# Protein abundance in human K562 leukemia cells carrying an empty lentiviral vector (1 to 384 of 6918)

Parental K562 chronic myeloid leukemia cells were transduced with an empty lentiviral vector and sorted for the vector's GFP marker. They serve as the control for LIN28A overexpression and were grown without imatinib before the whole-cell proteome was measured.

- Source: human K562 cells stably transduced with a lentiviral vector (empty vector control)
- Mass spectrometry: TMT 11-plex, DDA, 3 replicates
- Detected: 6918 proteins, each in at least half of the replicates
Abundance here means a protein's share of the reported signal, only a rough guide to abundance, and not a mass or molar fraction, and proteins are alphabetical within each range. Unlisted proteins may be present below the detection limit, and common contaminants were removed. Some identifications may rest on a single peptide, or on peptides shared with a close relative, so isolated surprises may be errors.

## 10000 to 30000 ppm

| gene name | protein name |
| --- | --- |
| ACTB | Actin, cytoplasmic 1 |
| EEF1A1 | Elongation factor 1-alpha 1 |
| ENO1 | Alpha-enolase |
| H1-2 | Histone H1.2 |
| H2AC18 | Histone H2A type 2-A |
| H2BC26 | Histone H2B type 3-B |
| H4C1 | Histone H4 |
| HSP90AB1 | Heat shock protein HSP 90-beta |
| NPM1 | Nucleophosmin |
| TUBA4A | Tubulin alpha-4A chain |

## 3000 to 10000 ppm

| gene name | description |
| --- | --- |
| ALDOA | Fructose-bisphosphate aldolase A |
| ANXA1 | Annexin A1 |
| CALR | Calreticulin |
| CLIC1 | Chloride intracellular channel protein 1 |
| EEF2 | Elongation factor 2 |
| GAPDH | Glyceraldehyde-3-phosphate dehydrogenase |
| GSTP1 | Glutathione S-transferase P |
| H2BC20P | Putative histone H2B type 2-C |
| H3-7 | Histone H3-7 |
| HNRNPA2B1 | Heterogeneous nuclear ribonucleoproteins A2/B1 |
| HSP90AA1 | Heat shock protein HSP 90-alpha |
| HSPA1A | Heat shock 70 kDa protein 1A |
| HSPA8 | Heat shock cognate 71 kDa protein |
| HSPD1 | 60 kDa heat shock protein, mitochondrial |
| LDHA | L-lactate dehydrogenase A chain |
| MDH2 | Malate dehydrogenase, mitochondrial |
| NME2 | Nucleoside diphosphate kinase B |
| PFN1 | Profilin-1 |
| PPIA | Peptidyl-prolyl cis-trans isomerase A |
| PRDX1 | Peroxiredoxin-1 |
| PRDX6 | Peroxiredoxin-6 |
| RANBP1 | Ran-specific GTPase-activating protein |
| RPL6 | Large ribosomal subunit protein eL6 |
| RPL7A | Large ribosomal subunit protein eL8 |
| RPS11 | Small ribosomal subunit protein uS17 |
| RPS2 | Small ribosomal subunit protein uS5 |
| RPS3 | Small ribosomal subunit protein uS3 |
| RPS4X | Small ribosomal subunit protein eS4, X isoform |
| RPS9 | Small ribosomal subunit protein uS4 |
| SLC25A5 | ADP/ATP translocase 2 |
| TUBA1C | Tubulin alpha-1C chain |
| TUBB | Tubulin beta chain |
| UBA52 | Ubiquitin-ribosomal protein eL40 fusion protein |
| VIM | Vimentin |
| YWHAE | 14-3-3 protein epsilon |

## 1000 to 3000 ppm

| gene name | protein |
| --- | --- |
| ACTA1 | Actin, alpha skeletal muscle |
| ACTN4 | Alpha-actinin-4 |
| ANP32B | Acidic leucine-rich nuclear phosphoprotein 32 family member B |
| ANXA2 | Annexin A2 |
| ARF1 | ADP-ribosylation factor 1 |
| ARID2 | AT-rich interactive domain-containing protein 2 |
| ASNS | Asparagine synthetase [glutamine-hydrolyzing] |
| ATP5F1A | ATP synthase F(1) complex subunit alpha, mitochondrial |
| ATP5F1B | ATP synthase F(1) complex subunit beta, mitochondrial |
| BLVRB | Flavin reductase (NADPH) |
| CACYBP | Calcyclin-binding protein |
| CANX | Calnexin |
| CCT2 | T-complex protein 1 subunit beta |
| CCT3 | T-complex protein 1 subunit gamma |
| CCT4 | T-complex protein 1 subunit delta |
| CCT5 | T-complex protein 1 subunit epsilon |
| CCT6A | T-complex protein 1 subunit zeta |
| CCT7 | T-complex protein 1 subunit eta |
| CCT8 | T-complex protein 1 subunit theta |
| CKB | Creatine kinase B-type |
| CS | Citrate synthase, mitochondrial |
| DDX39B | Spliceosome RNA helicase DDX39B |
| DDX5 | Probable ATP-dependent RNA helicase DDX5 |
| DHX9 | ATP-dependent RNA helicase A |
| EEF1B2 | Elongation factor 1-beta |
| EEF1G | Elongation factor 1-gamma |
| EIF4A1 | Eukaryotic initiation factor 4A-I |
| ETFA | Electron transfer flavoprotein subunit alpha, mitochondrial |
| FUS | RNA-binding protein FUS |
| GART | Trifunctional purine biosynthetic protein adenosine-3 |
| GLO1 | Lactoylglutathione lyase |
| GPI | Glucose-6-phosphate isomerase |
| H1-4 | Histone H1.4 |
| H2BC1 | Histone H2B type 1-A |
| H2BC12 | Histone H2B type 1-K |
| H3-3A | Histone H3.3 |
| HMGA1 | High mobility group protein HMG-I/HMG-Y |
| HMGN2 | Non-histone chromosomal protein HMG-17 |
| HNRNPA1 | Heterogeneous nuclear ribonucleoprotein A1 |
| HNRNPC | Heterogeneous nuclear ribonucleoproteins C1/C2 |
| HNRNPD | Heterogeneous nuclear ribonucleoprotein D0 |
| HNRNPK | Heterogeneous nuclear ribonucleoprotein K |
| HNRNPM | Heterogeneous nuclear ribonucleoprotein M |
| HNRNPU | Heterogeneous nuclear ribonucleoprotein U |
| HSP90B1 | Endoplasmin |
| HSPA5 | Endoplasmic reticulum chaperone BiP |
| HSPA9 | Stress-70 protein, mitochondrial |
| HSPB1 | Heat shock protein beta-1 |
| HSPE1 | 10 kDa heat shock protein, mitochondrial |
| ILF3 | Interleukin enhancer-binding factor 3 |
| KPNB1 | Importin subunit beta-1 |
| KRT8 | Keratin, type II cytoskeletal 8 |
| LCP1 | Plastin-2 |
| LDHB | L-lactate dehydrogenase B chain |
| LMNA | Prelamin-A/C |
| MSN | Moesin |
| NASP | Nuclear autoantigenic sperm protein |
| NCL | Nucleolin |
| NME1 | Nucleoside diphosphate kinase A |
| NONO | Non-POU domain-containing octamer-binding protein |
| P4HB | Protein disulfide-isomerase |
| PA2G4 | Proliferation-associated protein 2G4 |
| PABPC1 | Polyadenylate-binding protein 1 |
| PAICS | Bifunctional phosphoribosylaminoimidazole carboxylase/phosphoribosylaminoimidazole succinocarboxamide synthetase |
| PARK7 | Parkinson disease protein 7 |
| PCBP2 | Poly(rC)-binding protein 2 |
| PDIA3 | Protein disulfide-isomerase A3 |
| PGD | 6-phosphogluconate dehydrogenase, decarboxylating |
| PGK1 | Phosphoglycerate kinase 1 |
| PKM | Pyruvate kinase PKM |
| PPA1 | Inorganic pyrophosphatase |
| PRDX2 | Peroxiredoxin-2 |
| PTBP1 | Polypyrimidine tract-binding protein 1 |
| RACK1 | Small ribosomal subunit protein RACK1 |
| RAN | GTP-binding nuclear protein Ran |
| RBBP4 | Histone-binding protein RBBP4 |
| RBMX | RNA-binding motif protein, X chromosome |
| RPL11 | Large ribosomal subunit protein uL5 |
| RPL12 | Large ribosomal subunit protein uL11 |
| RPL13 | Large ribosomal subunit protein eL13 |
| RPL13A | Large ribosomal subunit protein uL13 |
| RPL14 | Large ribosomal subunit protein eL14 |
| RPL15 | Large ribosomal subunit protein eL15 |
| RPL18 | Large ribosomal subunit protein eL18 |
| RPL19 | Large ribosomal subunit protein eL19 |
| RPL21 | Large ribosomal subunit protein eL21 |
| RPL23 | Large ribosomal subunit protein uL14 |
| RPL23A | Large ribosomal subunit protein uL23 |
| RPL26 | Large ribosomal subunit protein uL24 |
| RPL27 | Large ribosomal subunit protein eL27 |
| RPL27A | Large ribosomal subunit protein uL15 |
| RPL28 | Large ribosomal subunit protein eL28 |
| RPL3 | Large ribosomal subunit protein uL3 |
| RPL31 | Large ribosomal subunit protein eL31 |
| RPL32 | Large ribosomal subunit protein eL32 |
| RPL35A | Large ribosomal subunit protein eL33 |
| RPL36A | Large ribosomal subunit protein eL42 |
| RPL4 | Large ribosomal subunit protein uL4 |
| RPL7 | Large ribosomal subunit protein uL30 |
| RPL8 | Large ribosomal subunit protein uL2 |
| RPL9 | Large ribosomal subunit protein uL6 |
| RPLP0 | Large ribosomal subunit protein uL10 |
| RPLP2 | Large ribosomal subunit protein P2 |
| RPS13 | Small ribosomal subunit protein uS15 |
| RPS15A | Small ribosomal subunit protein uS8 |
| RPS16 | Small ribosomal subunit protein uS9 |
| RPS18 | Small ribosomal subunit protein uS13 |
| RPS19 | Small ribosomal subunit protein eS19 |
| RPS23 | Small ribosomal subunit protein uS12 |
| RPS25 | Small ribosomal subunit protein eS25 |
| RPS3A | Small ribosomal subunit protein eS1 |
| RPS7 | Small ribosomal subunit protein eS7 |
| RPS8 | Small ribosomal subunit protein eS8 |
| RPSA | Small ribosomal subunit protein uS2 |
| SFPQ | Splicing factor, proline- and glutamine-rich |
| SOD1 | Superoxide dismutase [Cu-Zn] |
| SRSF3 | Serine/arginine-rich splicing factor 3 |
| SSB | Lupus La protein |
| STIP1 | Stress-induced-phosphoprotein 1 |
| STMN1 | Stathmin |
| TALDO1 | Transaldolase |
| TCP1 | T-complex protein 1 subunit alpha |
| TKT | Transketolase |
| TMOD2 | Tropomodulin-2 |
| TPI1 | Triosephosphate isomerase |
| TPM4 | Tropomyosin alpha-4 chain |
| TRIM28 | Transcription intermediary factor 1-beta |
| TXN | Thioredoxin |
| UBE2L3 | Ubiquitin-conjugating enzyme E2 L3 |
| VCP | Transitional endoplasmic reticulum ATPase |
| VDAC1 | Non-selective voltage-gated ion channel VDAC1 |
| VDAC2 | Non-selective voltage-gated ion channel VDAC2 |
| YARS1 | Tyrosine--tRNA ligase, cytoplasmic |
| YWHAB | 14-3-3 protein beta/alpha |
| YWHAZ | 14-3-3 protein zeta/delta |

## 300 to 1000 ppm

| gene | name |
| --- | --- |
| AARS1 | Alanine--tRNA ligase, cytoplasmic |
| ACLY | ATP-citrate synthase |
| ACO2 | Aconitate hydratase, mitochondrial |
| ADH5 | Alcohol dehydrogenase class-3 |
| AHCY | Adenosylhomocysteinase |
| ANP32A | Acidic leucine-rich nuclear phosphoprotein 32 family member A |
| ANXA5 | Annexin A5 |
| APRT | Adenine phosphoribosyltransferase |
| ATAD3A | ATPase family AAA domain-containing protein 3A |
| ATIC | Bifunctional purine biosynthesis protein ATIC |
| ATP5F1C | ATP synthase F(1) complex subunit gamma, mitochondrial |
| ATP5IF1 | ATPase inhibitor, mitochondrial |
| BSG | Basigin |
| CALM1 | Calmodulin-1 |
| CAP1 | Adenylyl cyclase-associated protein 1 |
| CAPRIN1 | Caprin-1 |
| CAPZA1 | F-actin-capping protein subunit alpha-1 |
| CAPZB | F-actin-capping protein subunit beta |
| CDK1 | Cyclin-dependent kinase 1 |
| CFL1 | Cofilin-1 |
| CLTC | Clathrin heavy chain 1 |
| CMBL | Carboxymethylenebutenolidase homolog |
| CORO1C | Coronin-1C |
| COX5B | Cytochrome c oxidase subunit 5B, mitochondrial |
| CSE1L | Exportin-2 |
| CYCS | Cytochrome c |
| DARS1 | Aspartate--tRNA ligase, cytoplasmic |
| DDB1 | DNA damage-binding protein 1 |
| DDOST | Dolichyl-diphosphooligosaccharide--protein glycosyltransferase 48 kDa subunit |
| DDX21 | Nucleolar RNA helicase 2 |
| DDX3X | ATP-dependent RNA helicase DDX3X |
| DIAPH1 | Protein diaphanous homolog 1 |
| DLAT | Dihydrolipoyllysine-residue acetyltransferase component of pyruvate dehydrogenase complex, mitochondrial |
| DLD | Dihydrolipoyl dehydrogenase, mitochondrial |
| DNAAF10 | Dynein axonemal assembly factor 10 |
| DYNLL1 | Dynein light chain 1, cytoplasmic |
| ECH1 | Delta(3,5)-Delta(2,4)-dienoyl-CoA isomerase, mitochondrial |
| EEF1D | Elongation factor 1-delta |
| EIF2S1 | Eukaryotic translation initiation factor 2 subunit 1 |
| EIF2S3 | Eukaryotic translation initiation factor 2 subunit 3 |
| EIF4A3 | Eukaryotic initiation factor 4A-III |
| EIF4B | Eukaryotic translation initiation factor 4B |
| EIF4G1 | Eukaryotic translation initiation factor 4 gamma 1 |
| EIF5A | Eukaryotic translation initiation factor 5A-1 |
| EPRS1 | Bifunctional glutamate/proline--tRNA ligase |
| ESD | S-formylglutathione hydrolase |
| ETF1 | Eukaryotic peptide chain release factor subunit 1 |
| EZR | Ezrin |
| FASN | Fatty acid synthase |
| FAU | Ubiquitin-like FUBI-ribosomal protein eS30 fusion protein |
| FEN1 | Flap endonuclease 1 |
| FH | Fumarate hydratase, mitochondrial |
| FKBP4 | Peptidyl-prolyl cis-trans isomerase FKBP4 |
| FLNA | Filamin-A |
| FSCN1 | Fascin |
| FTH1 | Ferritin heavy chain |
| G3BP1 | Ras GTPase-activating protein-binding protein 1 |
| G6PD | Glucose-6-phosphate 1-dehydrogenase |
| GANAB | Neutral alpha-glucosidase AB |
| GAR1 | H/ACA ribonucleoprotein complex subunit 1 |
| GARS1 | Glycine--tRNA ligase |
| GCN1 | Stalled ribosome sensor GCN1 |
| GDI2 | Rab GDP dissociation inhibitor beta |
| GMPS | GMP synthase [glutamine-hydrolyzing] |
| GOT2 | Aspartate aminotransferase, mitochondrial |
| GSN | Gelsolin |
| GSTO1 | Glutathione S-transferase omega-1 |
| GTF3C1 | General transcription factor 3C polypeptide 1 |
| H1-5 | Histone H1.5 |
| HADHA | Trifunctional enzyme subunit alpha, mitochondrial |
| HADHB | Trifunctional enzyme subunit beta, mitochondrial |
| HMGB1 | High mobility group protein B1 |
| HMGN1 | Non-histone chromosomal protein HMG-14 |
| HNRNPA3 | Heterogeneous nuclear ribonucleoprotein A3 |
| HNRNPAB | Heterogeneous nuclear ribonucleoprotein A/B |
| HNRNPDL | Heterogeneous nuclear ribonucleoprotein D-like |
| HNRNPH1 | Heterogeneous nuclear ribonucleoprotein H |
| HNRNPH3 | Heterogeneous nuclear ribonucleoprotein H3 |
| HNRNPL | Heterogeneous nuclear ribonucleoprotein L |
| HSPA4 | Heat shock 70 kDa protein 4 |
| HYOU1 | Hypoxia up-regulated protein 1 |
| IGF2BP1 | Insulin-like growth factor 2 mRNA-binding protein 1 |
| ILF2 | Interleukin enhancer-binding factor 2 |
| IMMT | MICOS complex subunit MIC60 |
| IMPDH2 | Inosine-5'-monophosphate dehydrogenase 2 |
| KARS1 | Lysine--tRNA ligase |
| KHSRP | Far upstream element-binding protein 2 |
| KPNA2 | Importin subunit alpha-1 |
| KRT18 | Keratin, type I cytoskeletal 18 |
| KRT19 | Keratin, type I cytoskeletal 19 |
| LMNB1 | Lamin-B1 |
| LRPPRC | Leucine-rich PPR motif-containing protein, mitochondrial |
| LRRC59 | Leucine-rich repeat-containing protein 59 |
| LZIC | Protein LZIC |
| MAPK1 | Mitogen-activated protein kinase 1 |
| MAPRE1 | Microtubule-associated protein RP/EB family member 1 |
| MCM3 | DNA replication licensing factor MCM3 |
| MCM7 | DNA replication licensing factor MCM7 |
| MDH1 | Malate dehydrogenase, cytoplasmic |
| MKI67 | Proliferation marker protein Ki-67 |
| NACA | Nascent polypeptide-associated complex subunit alpha, muscle-specific form |
| NARS1 | Asparagine--tRNA ligase, cytoplasmic |
| NAXE | NAD(P)H-hydrate epimerase |
| NOLC1 | Nucleolar and coiled-body phosphoprotein 1 |
| NUDC | Nuclear migration protein nudC |
| NUTF2 | Nuclear transport factor 2 |
| OAT | Ornithine aminotransferase, mitochondrial |
| OXSR1 | Serine/threonine-protein kinase OSR1 |
| PARP1 | Poly [ADP-ribose] polymerase 1 |
| PCMT1 | Protein-L-isoaspartate(D-aspartate) O-methyltransferase |
| PCNA | Proliferating cell nuclear antigen |
| PDCD5 | Programmed cell death protein 5 |
| PDCD6IP | Programmed cell death 6-interacting protein |
| PDIA6 | Protein disulfide-isomerase A6 |
| PEBP1 | Phosphatidylethanolamine-binding protein 1 |
| PGAM1 | Phosphoglycerate mutase 1 |
| PHB1 | Prohibitin 1 |
| PHB2 | Prohibitin-2 |
| PHGDH | D-3-phosphoglycerate dehydrogenase |
| PPIB | Peptidyl-prolyl cis-trans isomerase B |
| PRDX5 | Peroxiredoxin-5, mitochondrial |
| PRKCSH | Glucosidase 2 subunit beta |
| PRKDC | DNA-dependent protein kinase catalytic subunit |
| PRPF19 | Pre-mRNA-processing factor 19 |
| PRPS1 | Ribose-phosphate pyrophosphokinase 1 |
| PSAT1 | Phosphoserine aminotransferase |
| PSMA1 | Proteasome subunit alpha type-1 |
| PSMA2 | Proteasome subunit alpha type-2 |
| PSMA3 | Proteasome subunit alpha type-3 |
| PSMA4 | Proteasome subunit alpha type-4 |
| PSMA5 | Proteasome subunit alpha type-5 |
| PSMA6 | Proteasome subunit alpha type-6 |
| PSMB3 | Proteasome subunit beta type-3 |
| PSMC5 | 26S proteasome regulatory subunit 8 |
| PSMD11 | 26S proteasome non-ATPase regulatory subunit 11 |
| PSMD13 | 26S proteasome non-ATPase regulatory subunit 13 |
| PSMD7 | 26S proteasome non-ATPase regulatory subunit 7 |
| PTGES3 | Prostaglandin E synthase 3 |
| RAB10 | Ras-related protein Rab-10 |
| RAB11A | Ras-related protein Rab-11A |
| RAB1A | Ras-related protein Rab-1A |
| RAD23B | UV excision repair protein RAD23 homolog B |
| RAP1B | Ras-related protein Rap-1b |
| RARS1 | Arginine--tRNA ligase, cytoplasmic |
| RPL10 | Large ribosomal subunit protein uL16 |
| RPL10A | Large ribosomal subunit protein uL1 |
| RPL17 | Large ribosomal subunit protein uL22 |
| RPL22 | Large ribosomal subunit protein eL22 |
| RPL34 | Large ribosomal subunit protein eL34 |
| RPL35 | Large ribosomal subunit protein uL29 |
| RPL37 | Large ribosomal subunit protein eL37 |
| RPL5 | Large ribosomal subunit protein uL18 |
| RPN1 | Dolichyl-diphosphooligosaccharide--protein glycosyltransferase subunit 1 |
| RPS10 | Small ribosomal subunit protein eS10 |
| RPS12 | Small ribosomal subunit protein eS12 |
| RPS14 | Small ribosomal subunit protein uS11 |
| RPS17 | Small ribosomal subunit protein eS17 |
| RPS24 | Small ribosomal subunit protein eS24 |
| RPS26 | Small ribosomal subunit protein eS26 |
| RPS5 | Small ribosomal subunit protein uS7 |
| RPS6 | Small ribosomal subunit protein eS6 |
| RSL1D1 | Ribosomal L1 domain-containing protein 1 |
| RUVBL1 | RuvB-like 1 |
| SARS1 | Serine--tRNA ligase, cytoplasmic |
| SERBP1 | SERPINE1 mRNA-binding protein 1 |
| SERPINH1 | Serpin H1 |
| SET | Protein SET |
| SF3B3 | Splicing factor 3B subunit 3 |
| SHMT2 | Serine hydroxymethyltransferase, mitochondrial |
| SLC25A1 | Tricarboxylate transport protein, mitochondrial |
| SLC25A3 | Solute carrier family 25 member 3 |
| SLC3A2 | Amino acid transporter heavy chain SLC3A2 |
| SND1 | Staphylococcal nuclease domain-containing protein 1 |
| SNRPD2 | Small nuclear ribonucleoprotein Sm D2 |
| SNX2 | Sorting nexin-2 |
| SRP14 | Signal recognition particle 14 kDa protein |
| SSBP1 | Single-stranded DNA-binding protein, mitochondrial |
| ST13 | Hsc70-interacting protein |
| SYNCRIP | Heterogeneous nuclear ribonucleoprotein Q |
| TAGLN2 | Transgelin-2 |
| TARS1 | Threonine--tRNA ligase 1, cytoplasmic |
| TBC1D23 | TBC1 domain family member 23 |
| TBCA | Tubulin-specific chaperone A |
| TFAM | Transcription factor A, mitochondrial |
| TFRC | Transferrin receptor protein 1 |
| TLN1 | Talin-1 |
| TOP1 | DNA topoisomerase 1 |
| TOP2A | DNA topoisomerase 2-alpha |
| TPMT | Thiopurine S-methyltransferase |
| TRA2B | Transformer-2 protein homolog beta |
| TRAP1 | Heat shock protein 75 kDa, mitochondrial |
| TUFM | Elongation factor Tu, mitochondrial |
| U2AF2 | Splicing factor U2AF 65 kDa subunit |
| UAP1 | UDP-N-acetylhexosamine pyrophosphorylase |
| UBA1 | Ubiquitin-like modifier-activating enzyme 1 |
| VARS1 | Valine--tRNA ligase |
| VCL | Vinculin |
| VDAC3 | Non-selective voltage-gated ion channel VDAC3 |
| VPS35 | Vacuolar protein sorting-associated protein 35 |
| WARS1 | Tryptophan--tRNA ligase, cytoplasmic |
| XPO1 | Exportin-1 |
| XRCC5 | X-ray repair cross-complementing protein 5 |
| XRCC6 | X-ray repair cross-complementing protein 6 |
| YWHAG | 14-3-3 protein gamma |

Elongation factor 1-alpha, histones, actin, nucleophosmin, HSP90 and enolase top the list, with glycolytic enzymes, peroxiredoxins and ribosomal proteins close behind.